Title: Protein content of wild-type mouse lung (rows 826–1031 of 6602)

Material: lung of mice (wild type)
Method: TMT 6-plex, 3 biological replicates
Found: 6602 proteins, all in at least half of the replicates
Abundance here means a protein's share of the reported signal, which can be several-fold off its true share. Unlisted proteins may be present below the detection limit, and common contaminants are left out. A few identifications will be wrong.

{"Rank": 826, "Gene": "Farsb", "Protein name": "Phenylalanine--tRNA ligase beta subunit", "Share (%)": 0.028}
{"Rank": 827, "Gene": "Srrt", "Protein name": "Serrate RNA effector molecule homolog", "Share (%)": 0.028}
{"Rank": 828, "Gene": "Dek", "Protein name": "Protein DEK", "Share (%)": 0.028}
{"Rank": 829, "Gene": "Cnot1", "Protein name": "CCR4-NOT transcription complex subunit 1", "Share (%)": 0.028}
{"Rank": 830, "Gene": "Api5", "Protein name": "Apoptosis inhibitor 5", "Share (%)": 0.028}
{"Rank": 831, "Gene": "Eps15l1", "Protein name": "Epidermal growth factor receptor substrate 15-like 1", "Share (%)": 0.028}
{"Rank": 832, "Gene": "Plxnb2", "Protein name": "Plexin-B2", "Share (%)": 0.028}
{"Rank": 833, "Gene": "Plaa", "Protein name": "Phospholipase A-2-activating protein", "Share (%)": 0.028}
{"Rank": 834, "Gene": "Hsph1", "Protein name": "Heat shock protein 105 kDa", "Share (%)": 0.028}
{"Rank": 835, "Gene": "Calcrl", "Protein name": "Calcitonin gene-related peptide type 1 receptor", "Share (%)": 0.028}
{"Rank": 836, "Gene": "Pdlim1", "Protein name": "PDZ and LIM domain protein 1", "Share (%)": 0.028}
{"Rank": 837, "Gene": "Snrpd2", "Protein name": "Small nuclear ribonucleoprotein Sm D2", "Share (%)": 0.028}
{"Rank": 838, "Gene": "Rps24", "Protein name": "Small ribosomal subunit protein eS24", "Share (%)": 0.028}
{"Rank": 839, "Gene": "Gbp2", "Protein name": "Guanylate-binding protein 2", "Share (%)": 0.028}
{"Rank": 840, "Gene": "Suclg2", "Protein name": "Succinate--CoA ligase [GDP-forming] subunit beta, mitochondrial", "Share (%)": 0.028}
{"Rank": 841, "Gene": "Sh3glb1", "Protein name": "Endophilin-B1", "Share (%)": 0.028}
{"Rank": 842, "Gene": "Cdc37", "Protein name": "Hsp90 co-chaperone Cdc37", "Share (%)": 0.028}
{"Rank": 843, "Gene": "Psap", "Protein name": "Prosaposin", "Share (%)": 0.028}
{"Rank": 844, "Gene": "Klc1", "Protein name": "Kinesin light chain 1", "Share (%)": 0.027}
{"Rank": 845, "Gene": "Huwe1", "Protein name": "E3 ubiquitin-protein ligase HUWE1", "Share (%)": 0.027}
{"Rank": 846, "Gene": "Decr1", "Protein name": "2,4-dienoyl-CoA reductase [(3E)-enoyl-CoA-producing], mitochondrial", "Share (%)": 0.027}
{"Rank": 847, "Gene": "Dnaja2", "Protein name": "DnaJ homolog subfamily A member 2", "Share (%)": 0.027}
{"Rank": 848, "Gene": "Ewsr1", "Protein name": "RNA-binding protein EWS", "Share (%)": 0.027}
{"Rank": 849, "Gene": "Rpl27a", "Protein name": "Large ribosomal subunit protein uL15", "Share (%)": 0.027}
{"Rank": 850, "Gene": "Atp5f1d", "Protein name": "ATP synthase F(1) complex subunit delta, mitochondrial", "Share (%)": 0.027}
{"Rank": 851, "Gene": "Cask", "Protein name": "Peripheral plasma membrane protein CASK", "Share (%)": 0.027}
{"Rank": 852, "Gene": "Acadm", "Protein name": "Medium-chain specific acyl-CoA dehydrogenase, mitochondrial", "Share (%)": 0.027}
{"Rank": 853, "Gene": "Smarcc2", "Protein name": "SWI/SNF complex subunit SMARCC2", "Share (%)": 0.027}
{"Rank": 854, "Gene": "Pon3", "Protein name": "Serum paraoxonase/lactonase 3", "Share (%)": 0.027}
{"Rank": 855, "Gene": "Gpx4", "Protein name": "Phospholipid hydroperoxide glutathione peroxidase GPX4", "Share (%)": 0.027}
{"Rank": 856, "Gene": "Lmnb2", "Protein name": "Lamin-B2", "Share (%)": 0.027}
{"Rank": 857, "Gene": "Twf1", "Protein name": "Twinfilin-1", "Share (%)": 0.027}
{"Rank": 858, "Gene": "Erp29", "Protein name": "Endoplasmic reticulum resident protein 29", "Share (%)": 0.027}
{"Rank": 859, "Gene": "Sh3gl1", "Protein name": "Endophilin-A2", "Share (%)": 0.027}
{"Rank": 860, "Gene": "Sort1", "Protein name": "Sortilin", "Share (%)": 0.027}
{"Rank": 861, "Gene": "Podxl", "Protein name": "Podocalyxin", "Share (%)": 0.027}
{"Rank": 862, "Gene": "Caprin1", "Protein name": "Caprin-1", "Share (%)": 0.027}
{"Rank": 863, "Gene": "Sarnp", "Protein name": "SAP domain-containing ribonucleoprotein", "Share (%)": 0.027}
{"Rank": 864, "Gene": "Mtarc2", "Protein name": "Mitochondrial amidoxime reducing component 2", "Share (%)": 0.027}
{"Rank": 865, "Gene": "Ftl1", "Protein name": "Ferritin light chain 1", "Share (%)": 0.027}
{"Rank": 866, "Gene": "Ranbp1", "Protein name": "Ran-specific GTPase-activating protein", "Share (%)": 0.027}
{"Rank": 867, "Gene": "Pdlim5", "Protein name": "PDZ and LIM domain protein 5", "Share (%)": 0.027}
{"Rank": 868, "Gene": "Snrnp70", "Protein name": "U1 small nuclear ribonucleoprotein 70 kDa", "Share (%)": 0.027}
{"Rank": 869, "Gene": "Eci1", "Protein name": "Enoyl-CoA delta isomerase 1, mitochondrial", "Share (%)": 0.027}
{"Rank": 870, "Gene": "Vasp", "Protein name": "Vasodilator-stimulated phosphoprotein", "Share (%)": 0.027}
{"Rank": 871, "Gene": "Nrdc", "Protein name": "Nardilysin", "Share (%)": 0.027}
{"Rank": 872, "Gene": "Abcd3", "Protein name": "ATP-binding cassette sub-family D member 3", "Share (%)": 0.027}
{"Rank": 873, "Gene": "Rbp1", "Protein name": "Retinol-binding protein 1", "Share (%)": 0.027}
{"Rank": 874, "Gene": "Trim25", "Protein name": "E3 ubiquitin/ISG15 ligase TRIM25", "Share (%)": 0.027}
{"Rank": 875, "Gene": "Crip1", "Protein name": "Cysteine-rich protein 1", "Share (%)": 0.026}
{"Rank": 876, "Gene": "Trnt1", "Protein name": "CCA tRNA nucleotidyltransferase 1, mitochondrial", "Share (%)": 0.026}
{"Rank": 877, "Gene": "Ube2l3", "Protein name": "Ubiquitin-conjugating enzyme E2 L3", "Share (%)": 0.026}
{"Rank": 878, "Gene": "Ruvbl1", "Protein name": "RuvB-like 1", "Share (%)": 0.026}
{"Rank": 879, "Gene": "Acss1", "Protein name": "Acetyl-coenzyme A synthetase 2-like, mitochondrial", "Share (%)": 0.026}
{"Rank": 880, "Gene": "Nherf1", "Protein name": "Na(+)/H(+) exchange regulatory cofactor NHE-RF1", "Share (%)": 0.026}
{"Rank": 881, "Gene": "Mrc1", "Protein name": "Macrophage mannose receptor 1", "Share (%)": 0.026}
{"Rank": 882, "Gene": "Pfkp", "Protein name": "ATP-dependent 6-phosphofructokinase, platelet type", "Share (%)": 0.026}
{"Rank": 883, "Gene": "Gnai2", "Protein name": "Guanine nucleotide-binding protein G(i) subunit alpha-2", "Share (%)": 0.026}
{"Rank": 884, "Gene": "Lman1", "Protein name": "Protein ERGIC-53", "Share (%)": 0.026}
{"Rank": 885, "Gene": "Gpd1", "Protein name": "Glycerol-3-phosphate dehydrogenase [NAD(+)], cytoplasmic", "Share (%)": 0.026}
{"Rank": 886, "Gene": "Cpne3", "Protein name": "Copine-3", "Share (%)": 0.026}
{"Rank": 887, "Gene": "As3mt", "Protein name": "Arsenite methyltransferase", "Share (%)": 0.026}
{"Rank": 888, "Gene": "Rae1", "Protein name": "mRNA export factor", "Share (%)": 0.026}
{"Rank": 889, "Gene": "Lamb2", "Protein name": "Laminin subunit beta-2", "Share (%)": 0.026}
{"Rank": 890, "Gene": "Ddt", "Protein name": "D-dopachrome decarboxylase", "Share (%)": 0.026}
{"Rank": 891, "Gene": "Tomm70", "Protein name": "Mitochondrial import receptor subunit TOM70", "Share (%)": 0.026}
{"Rank": 892, "Gene": "Dag1", "Protein name": "Dystroglycan 1", "Share (%)": 0.026}
{"Rank": 893, "Gene": "Uqcrq", "Protein name": "Cytochrome b-c1 complex subunit 8", "Share (%)": 0.026}
{"Rank": 894, "Gene": "Rps7", "Protein name": "Small ribosomal subunit protein eS7", "Share (%)": 0.026}
{"Rank": 895, "Gene": "Eif4a3", "Protein name": "Eukaryotic initiation factor 4A-III", "Share (%)": 0.026}
{"Rank": 896, "Gene": "Rpl12", "Protein name": "Large ribosomal subunit protein uL11", "Share (%)": 0.026}
{"Rank": 897, "Gene": "Pcyox1", "Protein name": "Prenylcysteine oxidase 1", "Share (%)": 0.026}
{"Rank": 898, "Gene": "Rras2", "Protein name": "Ras-related protein R-Ras2", "Share (%)": 0.026}
{"Rank": 899, "Gene": "Cmpk2", "Protein name": "UMP-CMP kinase 2, mitochondrial", "Share (%)": 0.026}
{"Rank": 900, "Gene": "Vapa", "Protein name": "Vesicle-associated membrane protein-associated protein A", "Share (%)": 0.026}
{"Rank": 901, "Gene": "Arpc1a", "Protein name": "Actin-related protein 2/3 complex subunit 1A", "Share (%)": 0.026}
{"Rank": 902, "Gene": "Coro1b", "Protein name": "Coronin-1B", "Share (%)": 0.026}
{"Rank": 903, "Gene": "Rbm25", "Protein name": "RNA-binding protein 25", "Share (%)": 0.026}
{"Rank": 904, "Gene": "Asl", "Protein name": "Argininosuccinate lyase", "Share (%)": 0.026}
{"Rank": 905, "Gene": "Sntb2", "Protein name": "Beta-2-syntrophin", "Share (%)": 0.026}
{"Rank": 906, "Gene": "Dhrs7", "Protein name": "Dehydrogenase/reductase SDR family member 7", "Share (%)": 0.026}
{"Rank": 907, "Gene": "Abhd14b", "Protein name": "Putative protein-lysine deacylase ABHD14B", "Share (%)": 0.026}
{"Rank": 908, "Gene": "Napa", "Protein name": "Alpha-soluble NSF attachment protein", "Share (%)": 0.026}
{"Rank": 909, "Gene": "Myo6", "Protein name": "Unconventional myosin-VI", "Share (%)": 0.026}
{"Rank": 910, "Gene": "Ddx21", "Protein name": "Nucleolar RNA helicase 2", "Share (%)": 0.025}
{"Rank": 911, "Gene": "Lpcat1", "Protein name": "Lysophosphatidylcholine acyltransferase 1", "Share (%)": 0.025}
{"Rank": 912, "Gene": "S100a11", "Protein name": "Protein S100-A11", "Share (%)": 0.025}
{"Rank": 913, "Gene": "Ube2m", "Protein name": "NEDD8-conjugating enzyme Ubc12", "Share (%)": 0.025}
{"Rank": 914, "Gene": "Psat1", "Protein name": "Phosphoserine aminotransferase", "Share (%)": 0.025}
{"Rank": 915, "Gene": "Atp6v1b2", "Protein name": "V-type proton ATPase subunit B, brain isoform", "Share (%)": 0.025}
{"Rank": 916, "Gene": "Rpl26", "Protein name": "Large ribosomal subunit protein uL24", "Share (%)": 0.025}
{"Rank": 917, "Gene": "Vps26a", "Protein name": "Vacuolar protein sorting-associated protein 26A", "Share (%)": 0.025}
{"Rank": 918, "Gene": "Rock1", "Protein name": "Rho-associated protein kinase 1", "Share (%)": 0.025}
{"Rank": 919, "Gene": "Acadsb", "Protein name": "Short/branched chain specific acyl-CoA dehydrogenase, mitochondrial", "Share (%)": 0.025}
{"Rank": 920, "Gene": "Alad", "Protein name": "Delta-aminolevulinic acid dehydratase", "Share (%)": 0.025}
{"Rank": 921, "Gene": "Crk", "Protein name": "Adapter molecule crk", "Share (%)": 0.025}
{"Rank": 922, "Gene": "Cbx3", "Protein name": "Chromobox protein homolog 3", "Share (%)": 0.025}
{"Rank": 923, "Gene": "Cfb", "Protein name": "Complement factor B", "Share (%)": 0.025}
{"Rank": 924, "Gene": "Cul1", "Protein name": "Cullin-1", "Share (%)": 0.025}
{"Rank": 925, "Gene": "Skp1", "Protein name": "S-phase kinase-associated protein 1", "Share (%)": 0.025}
{"Rank": 926, "Gene": "Rps6ka3", "Protein name": "Ribosomal protein S6 kinase alpha-3", "Share (%)": 0.025}
{"Rank": 927, "Gene": "Mapk14", "Protein name": "Mitogen-activated protein kinase 14", "Share (%)": 0.025}
{"Rank": 928, "Gene": "Eif3h", "Protein name": "Eukaryotic translation initiation factor 3 subunit H", "Share (%)": 0.025}
{"Rank": 929, "Gene": "Sec23ip", "Protein name": "SEC23-interacting protein", "Share (%)": 0.025}
{"Rank": 930, "Gene": "Pccb", "Protein name": "Propionyl-CoA carboxylase beta chain, mitochondrial", "Share (%)": 0.025}
{"Rank": 931, "Gene": "Fubp1", "Protein name": "Far upstream element-binding protein 1", "Share (%)": 0.025}
{"Rank": 932, "Gene": "Plcg1", "Protein name": "1-phosphatidylinositol 4,5-bisphosphate phosphodiesterase gamma-1", "Share (%)": 0.025}
{"Rank": 933, "Gene": "Rbbp9", "Protein name": "Serine hydrolase RBBP9", "Share (%)": 0.025}
{"Rank": 934, "Gene": "Dbt", "Protein name": "Lipoamide acyltransferase component of branched-chain alpha-keto acid dehydrogenase complex, mitochondrial", "Share (%)": 0.025}
{"Rank": 935, "Gene": "Ech1", "Protein name": "Delta(3,5)-Delta(2,4)-dienoyl-CoA isomerase, mitochondrial", "Share (%)": 0.025}
{"Rank": 936, "Gene": "Pdhx", "Protein name": "Pyruvate dehydrogenase protein X component, mitochondrial", "Share (%)": 0.025}
{"Rank": 937, "Gene": "Usp4", "Protein name": "Ubiquitin carboxyl-terminal hydrolase 4", "Share (%)": 0.025}
{"Rank": 938, "Gene": "Galk1", "Protein name": "Galactokinase", "Share (%)": 0.025}
{"Rank": 939, "Gene": "Ecpas", "Protein name": "Proteasome adapter and scaffold protein ECM29", "Share (%)": 0.025}
{"Rank": 940, "Gene": "Cnn3", "Protein name": "Calponin-3", "Share (%)": 0.025}
{"Rank": 941, "Gene": "Rps6ka1", "Protein name": "Ribosomal protein S6 kinase alpha-1", "Share (%)": 0.025}
{"Rank": 942, "Gene": "Tm9sf2", "Protein name": "Transmembrane 9 superfamily member 2", "Share (%)": 0.025}
{"Rank": 943, "Gene": "Hsd17b10", "Protein name": "3-hydroxyacyl-CoA dehydrogenase type-2", "Share (%)": 0.024}
{"Rank": 944, "Gene": "Mtco2", "Protein name": "Cytochrome c oxidase subunit 2", "Share (%)": 0.024}
{"Rank": 945, "Gene": "Rpl35", "Protein name": "Large ribosomal subunit protein uL29", "Share (%)": 0.024}
{"Rank": 946, "Gene": "Ifit1", "Protein name": "Antiviral innate immune response effector IFIT1", "Share (%)": 0.024}
{"Rank": 947, "Gene": "Adam10", "Protein name": "Disintegrin and metalloproteinase domain-containing protein 10", "Share (%)": 0.024}
{"Rank": 948, "Gene": "Mogs", "Protein name": "Mannosyl-oligosaccharide glucosidase", "Share (%)": 0.024}
{"Rank": 949, "Gene": "Daam1", "Protein name": "Disheveled-associated activator of morphogenesis 1", "Share (%)": 0.024}
{"Rank": 950, "Gene": "Hspa1a", "Protein name": "Heat shock 70 kDa protein 1A", "Share (%)": 0.024}
{"Rank": 951, "Gene": "Naxe", "Protein name": "NAD(P)H-hydrate epimerase", "Share (%)": 0.024}
{"Rank": 952, "Gene": "Sub1", "Protein name": "Activated RNA polymerase II transcriptional coactivator p15", "Share (%)": 0.024}
{"Rank": 953, "Gene": "Gsr", "Protein name": "Glutathione reductase, mitochondrial", "Share (%)": 0.024}
{"Rank": 954, "Gene": "Atp6v1e1", "Protein name": "V-type proton ATPase subunit E 1", "Share (%)": 0.024}
{"Rank": 955, "Gene": "Farsa", "Protein name": "Phenylalanine--tRNA ligase alpha subunit", "Share (%)": 0.024}
{"Rank": 956, "Gene": "Anxa11", "Protein name": "Annexin A11", "Share (%)": 0.024}
{"Rank": 957, "Gene": "Acap2", "Protein name": "Arf-GAP with coiled-coil, ANK repeat and PH domain-containing protein 2", "Share (%)": 0.024}
{"Rank": 958, "Gene": "Thbs1", "Protein name": "Thrombospondin-1", "Share (%)": 0.024}
{"Rank": 959, "Gene": "Drg1", "Protein name": "Developmentally-regulated GTP-binding protein 1", "Share (%)": 0.024}
{"Rank": 960, "Gene": "Rras", "Protein name": "Ras-related protein R-Ras", "Share (%)": 0.024}
{"Rank": 961, "Gene": "Cdv3", "Protein name": "Protein CDV3", "Share (%)": 0.024}
{"Rank": 962, "Gene": "Prdx4", "Protein name": "Peroxiredoxin-4", "Share (%)": 0.024}
{"Rank": 963, "Gene": "Tomm34", "Protein name": "Mitochondrial import receptor subunit TOM34", "Share (%)": 0.024}
{"Rank": 964, "Gene": "Pdcd10", "Protein name": "Programmed cell death protein 10", "Share (%)": 0.024}
{"Rank": 965, "Gene": "Il16", "Protein name": "Pro-interleukin-16", "Share (%)": 0.024}
{"Rank": 966, "Gene": "Atg3", "Protein name": "Ubiquitin-like-conjugating enzyme ATG3", "Share (%)": 0.024}
{"Rank": 967, "Gene": "Naa15", "Protein name": "N-alpha-acetyltransferase 15, NatA auxiliary subunit", "Share (%)": 0.024}
{"Rank": 968, "Gene": "Thrap3", "Protein name": "Thyroid hormone receptor-associated protein 3", "Share (%)": 0.024}
{"Rank": 969, "Gene": "Rab14", "Protein name": "Ras-related protein Rab-14", "Share (%)": 0.024}
{"Rank": 970, "Gene": "Csk", "Protein name": "Tyrosine-protein kinase CSK", "Share (%)": 0.024}
{"Rank": 971, "Gene": "Prkaa1", "Protein name": "5'-AMP-activated protein kinase catalytic subunit alpha-1", "Share (%)": 0.024}
{"Rank": 972, "Gene": "Hexb", "Protein name": "Beta-hexosaminidase subunit beta", "Share (%)": 0.024}
{"Rank": 973, "Gene": "Glyr1", "Protein name": "Cytokine-like nuclear factor N-PAC", "Share (%)": 0.024}
{"Rank": 974, "Gene": "Atp6v0d1", "Protein name": "V-type proton ATPase subunit d 1", "Share (%)": 0.024}
{"Rank": 975, "Gene": "Adss2", "Protein name": "Adenylosuccinate synthetase isozyme 2", "Share (%)": 0.024}
{"Rank": 976, "Gene": "Ago2", "Protein name": "Protein argonaute-2", "Share (%)": 0.023}
{"Rank": 977, "Gene": "Trap1", "Protein name": "Heat shock protein 75 kDa, mitochondrial", "Share (%)": 0.023}
{"Rank": 978, "Gene": "Fermt3", "Protein name": "Fermitin family homolog 3", "Share (%)": 0.023}
{"Rank": 979, "Gene": "Ablim1", "Protein name": "Actin-binding LIM protein 1", "Share (%)": 0.023}
{"Rank": 980, "Gene": "Srp68", "Protein name": "Signal recognition particle subunit SRP68", "Share (%)": 0.023}
{"Rank": 981, "Gene": "Gmppb", "Protein name": "Mannose-1-phosphate guanylyltransferase catalytic subunit beta", "Share (%)": 0.023}
{"Rank": 982, "Gene": "Sec23b", "Protein name": "Protein transport protein Sec23B", "Share (%)": 0.023}
{"Rank": 983, "Gene": "Rpl18a", "Protein name": "Large ribosomal subunit protein eL20", "Share (%)": 0.023}
{"Rank": 984, "Gene": "Txndc17", "Protein name": "Thioredoxin domain-containing protein 17", "Share (%)": 0.023}
{"Rank": 985, "Gene": "Inpp5b", "Protein name": "Type II inositol 1,4,5-trisphosphate 5-phosphatase", "Share (%)": 0.023}
{"Rank": 986, "Gene": "Oplah", "Protein name": "5-oxoprolinase", "Share (%)": 0.023}
{"Rank": 987, "Gene": "Mapre3", "Protein name": "Microtubule-associated protein RP/EB family member 3", "Share (%)": 0.023}
{"Rank": 988, "Gene": "Mpo", "Protein name": "Myeloperoxidase", "Share (%)": 0.023}
{"Rank": 989, "Gene": "Cul5", "Protein name": "Cullin-5", "Share (%)": 0.023}
{"Rank": 990, "Gene": "Cep170b", "Protein name": "Centrosomal protein of 170 kDa protein B", "Share (%)": 0.023}
{"Rank": 991, "Gene": "Lgals3bp", "Protein name": "Galectin-3-binding protein", "Share (%)": 0.023}
{"Rank": 992, "Gene": "Prpf6", "Protein name": "Pre-mRNA-processing factor 6", "Share (%)": 0.023}
{"Rank": 993, "Gene": "Snx9", "Protein name": "Sorting nexin-9", "Share (%)": 0.023}
{"Rank": 994, "Gene": "Mars1", "Protein name": "Methionine--tRNA ligase, cytoplasmic", "Share (%)": 0.023}
{"Rank": 995, "Gene": "Rangap1", "Protein name": "Ran GTPase-activating protein 1", "Share (%)": 0.023}
{"Rank": 996, "Gene": "Abcf1", "Protein name": "ATP-binding cassette sub-family F member 1", "Share (%)": 0.023}
{"Rank": 997, "Gene": "Gltp", "Protein name": "Glycolipid transfer protein", "Share (%)": 0.023}
{"Rank": 998, "Gene": "Trappc11", "Protein name": "Trafficking protein particle complex subunit 11", "Share (%)": 0.023}
{"Rank": 999, "Gene": "Adsl", "Protein name": "Adenylosuccinate lyase", "Share (%)": 0.023}
{"Rank": 1000, "Gene": "Arhgef2", "Protein name": "Rho guanine nucleotide exchange factor 2", "Share (%)": 0.023}
{"Rank": 1001, "Gene": "Nup210", "Protein name": "Nuclear pore membrane glycoprotein 210", "Share (%)": 0.023}
{"Rank": 1002, "Gene": "Prpf19", "Protein name": "Pre-mRNA-processing factor 19", "Share (%)": 0.023}
{"Rank": 1003, "Gene": "Ostf1", "Protein name": "Osteoclast-stimulating factor 1", "Share (%)": 0.023}
{"Rank": 1004, "Gene": "Qki", "Protein name": "KH domain-containing RNA-binding protein QKI", "Share (%)": 0.023}
{"Rank": 1005, "Gene": "Chil4", "Protein name": "Chitinase-like protein 4", "Share (%)": 0.023}
{"Rank": 1006, "Gene": "Hprt1", "Protein name": "Hypoxanthine-guanine phosphoribosyltransferase", "Share (%)": 0.023}
{"Rank": 1007, "Gene": "Aoc3", "Protein name": "Amine oxidase [copper-containing] 3", "Share (%)": 0.023}
{"Rank": 1008, "Gene": "Tra2b", "Protein name": "Transformer-2 protein homolog beta", "Share (%)": 0.023}
{"Rank": 1009, "Gene": "Nap1l1", "Protein name": "Nucleosome assembly protein 1-like 1", "Share (%)": 0.023}
{"Rank": 1010, "Gene": "Hnrnpul1", "Protein name": "Heterogeneous nuclear ribonucleoprotein U-like protein 1", "Share (%)": 0.023}
{"Rank": 1011, "Gene": "Plcb3", "Protein name": "1-phosphatidylinositol 4,5-bisphosphate phosphodiesterase beta-3", "Share (%)": 0.023}
{"Rank": 1012, "Gene": "Lypla2", "Protein name": "Acyl-protein thioesterase 2", "Share (%)": 0.023}
{"Rank": 1013, "Gene": "Pkm", "Protein name": "Pyruvate kinase PKM", "Share (%)": 0.023}
{"Rank": 1014, "Gene": "Tecr", "Protein name": "Very-long-chain enoyl-CoA reductase", "Share (%)": 0.023}
{"Rank": 1015, "Gene": "Ca3", "Protein name": "Carbonic anhydrase 3", "Share (%)": 0.022}
{"Rank": 1016, "Gene": "Mrc2", "Protein name": "C-type mannose receptor 2", "Share (%)": 0.022}
{"Rank": 1017, "Gene": "Ptbp1", "Protein name": "Polypyrimidine tract-binding protein 1", "Share (%)": 0.022}
{"Rank": 1018, "Gene": "Baiap2", "Protein name": "BAR/IMD domain-containing adapter protein 2", "Share (%)": 0.022}
{"Rank": 1019, "Gene": "Mybbp1a", "Protein name": "Myb-binding protein 1A", "Share (%)": 0.022}
{"Rank": 1020, "Gene": "Sarg", "Protein name": "Specifically androgen-regulated gene protein", "Share (%)": 0.022}
{"Rank": 1021, "Gene": "Epx", "Protein name": "Eosinophil peroxidase", "Share (%)": 0.022}
{"Rank": 1022, "Gene": "Pcna", "Protein name": "Proliferating cell nuclear antigen", "Share (%)": 0.022}
{"Rank": 1023, "Gene": "Cops4", "Protein name": "COP9 signalosome complex subunit 4", "Share (%)": 0.022}
{"Rank": 1024, "Gene": "Acsl4", "Protein name": "Long-chain-fatty-acid--CoA ligase 4", "Share (%)": 0.022}
{"Rank": 1025, "Gene": "Srsf3", "Protein name": "Serine/arginine-rich splicing factor 3", "Share (%)": 0.022}
{"Rank": 1026, "Gene": "H2az1", "Protein name": "Histone H2A.Z", "Share (%)": 0.022}
{"Rank": 1027, "Gene": "Tm9sf3", "Protein name": "Transmembrane 9 superfamily member 3", "Share (%)": 0.022}
{"Rank": 1028, "Gene": "Mccc1", "Protein name": "Methylcrotonoyl-CoA carboxylase subunit alpha, mitochondrial", "Share (%)": 0.022}
{"Rank": 1029, "Gene": "Ddah1", "Protein name": "N(G),N(G)-dimethylarginine dimethylaminohydrolase 1", "Share (%)": 0.022}
{"Rank": 1030, "Gene": "Fn1", "Protein name": "Fibronectin", "Share (%)": 0.022}
{"Rank": 1031, "Gene": "Bcap31", "Protein name": "B-cell receptor-associated protein 31", "Share (%)": 0.022}